Title: Exoc5 knockdown versus control in canine MDCK kidney cells: polar metabolites (positive-ion LC-MS)

Exoc5 (Sec10) is a central subunit of the exocyst, a complex that tethers vesicles to the plasma membrane and is needed to build the primary cilium. Knocking Exoc5 down in MDCK kidney epithelial cells causes loss of cilia. Polar metabolites in pellets of knockdown and control cells were compared by untargeted positive-ion reversed-phase LC-MS/MS.

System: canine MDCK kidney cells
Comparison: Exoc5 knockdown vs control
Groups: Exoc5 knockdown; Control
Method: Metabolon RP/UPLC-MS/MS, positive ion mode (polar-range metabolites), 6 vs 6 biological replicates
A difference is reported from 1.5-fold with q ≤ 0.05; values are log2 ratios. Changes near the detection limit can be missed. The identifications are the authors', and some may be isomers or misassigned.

Of 212 compounds compared, 22 were higher and 38 lower in “Exoc5 knockdown” than in “Control”.

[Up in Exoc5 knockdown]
Tryptophan: +6.0, 6/6 agree; Pipecolic acid: +1.7, 6/6 agree; Deoxyadenosine: +1.6, 6/6 agree; Methylphosphate: +1.4, 6/6 agree; N,N-Dimethyl-5-aminovaleric acid: +1.3, 6/6 agree; 2-Oxoarginine (tentative): +1.1, 6/6 agree; Adenosine: +1.1, 6/6 agree; Deoxycytidine: +1.1, 6/6 agree; N,N,N-Trimethyl-alanylproline betaine: +0.8, 6/6 agree; 3-Phosphoglyceric acid: +0.8, 6/6 agree.
NMN: +0.8, 6/6 agree; Adenine: +0.8, 5/6 agree; dAMP: +0.7, 6/6 agree; Nicotinamide: +0.7, 6/6 agree; Anserine: +0.7, 6/6 agree; N,N-Dimethyl-Pro-Pro: +0.7, 6/6 agree; Phe-Gly: +0.7, 6/6 agree; UMP: +0.6, 6/6 agree; Leucylglutamine (tentative): +0.6, 6/6 agree; CMP: +0.6, 6/6 agree.
N-Acetylmethionine sulfoxide: +0.6, 6/6 agree; N-Acetylputrescine: +0.6, 6/6 agree.

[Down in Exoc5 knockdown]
gamma-Glutamylglutamic acid: -3.6, 6/6 agree; gamma-Glutamylalanine: -3.4, 6/6 agree; gamma-Glutamylglycine: -3.3, 6/6 agree; gamma-Glutamylserine: -2.9, 6/6 agree; gamma-Glutamylmethionine: -2.4, 6/6 agree; Kynurenine: -2.3, 6/6 agree; Indole-3-carboxaldehyde: -2.0, 6/6 agree; Kynurenic acid: -1.9, 6/6 agree; gamma-Glutamylglutamine: -1.9, 6/6 agree; Phenylacetylglycine: -1.7, 6/6 agree; gamma-Glutamyltyrosine: -1.4, 6/6 agree; gamma-Glutamylthreonine: -1.3, 6/6 agree; Prolylhydroxyproline: -1.3, 6/6 agree; CAR 2:0: -1.2, 6/6 agree; 7-Methylguanine: -1.2, 6/6 agree; Sarcosine: -1.2, 6/6 agree; Methionine sulfone: -1.2, 6/6 agree; 4-Hydroxyglutamic acid: -1.1, 6/6 agree; gamma-Glutamylhistidine: -1.1, 6/6 agree; gamma-Glutamylphenylalanine: -1.0, 6/6 agree; N6,N6-Dimethyllysine: -1.0, 6/6 agree; 1-Methylhistidine: -0.9, 6/6 agree.
Cystathionine: -0.9, 6/6 agree; Citrulline: -0.9, 6/6 agree; Homoarginine: -0.9, 5/6 agree; N-Acetylcysteine: -0.8, 6/6 agree; gamma-Glutamyl-epsilon-lysine: -0.8, 6/6 agree; N2,N2-Dimethylguanosine: -0.8, 6/6 agree; gamma-Glutamylleucine: -0.8, 6/6 agree; gamma-Glutamyllysine: -0.7, 6/6 agree; Hydroxyproline: -0.7, 6/6 agree; 5-Methylcytidine: -0.7, 6/6 agree; gamma-Glutamylisoleucine (tentative): -0.7, 6/6 agree; 5-Methylcytosine: -0.7, 6/6 agree; 2'-O-Methylcytidine: -0.7, 6/6 agree; Betaine: -0.7, 6/6 agree; Tryptophylglycine: -0.6, 5/6 agree; Imidazolelactic acid: -0.6, 6/6 agree.

Tryptophan rose sharply while its kynurenine-pathway products kynurenine and kynurenic acid fell, pointing to reduced tryptophan breakdown; tryptophan was barely detected in control cells, so its fold change is likely exaggerated. Many gamma-glutamyl dipeptides, which are formed by the membrane enzyme gamma-glutamyl transferase, were strongly lower. The knockdown line is a separately derived stable line, so some differences may reflect clonal variation rather than loss of Exoc5 or cilia.